## aru1 Arginase in Schizosaccharomyces pombe

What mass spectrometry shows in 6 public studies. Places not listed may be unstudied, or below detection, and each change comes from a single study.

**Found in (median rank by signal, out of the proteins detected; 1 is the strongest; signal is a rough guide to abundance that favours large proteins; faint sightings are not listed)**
* cultured cells — rank 250 of 1800 (4 studies, 210 to 360)

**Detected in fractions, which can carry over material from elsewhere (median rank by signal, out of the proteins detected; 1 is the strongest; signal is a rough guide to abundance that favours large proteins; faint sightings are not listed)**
* cultured cells, culture medium — rank 120 of 2800 (1 study)

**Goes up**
* culture medium of Schizosaccharomyces pombe cells grown in defined synthetic medium for 12 h | phosphate starvation for 12 h vs phosphate-replete medium | 1.6-fold (n=3)

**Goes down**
* fission yeast p41-nmt1:slp1 cells grown in EMM | thiamine (6 h, slp1 repression) vs 0 h | 1.5-fold (n=4)
* Schizosaccharomyces pombe whole-cell lysates | phosphate-free medium for 8 h vs before starvation | 2.6-fold
* Schizosaccharomyces pombe whole-cell lysates | phosphate-free medium for 12 h vs before starvation | 7.8-fold
* Schizosaccharomyces pombe whole-cell lysates | phosphate-free medium for 24 h vs before starvation | 13-fold